# APZ42_016393 (Seryl-tRNA synthetase), Daphnia magna [A0A165AEC2]

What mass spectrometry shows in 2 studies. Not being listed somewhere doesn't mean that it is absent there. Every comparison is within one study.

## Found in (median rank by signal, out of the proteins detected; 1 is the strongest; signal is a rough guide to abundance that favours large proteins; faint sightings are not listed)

• whole organism  no. 320 of 2300 (1 study)
• gut  no. 960 of 5000 (1 study)
• whole body  no. 1100 of 4400 (1 study)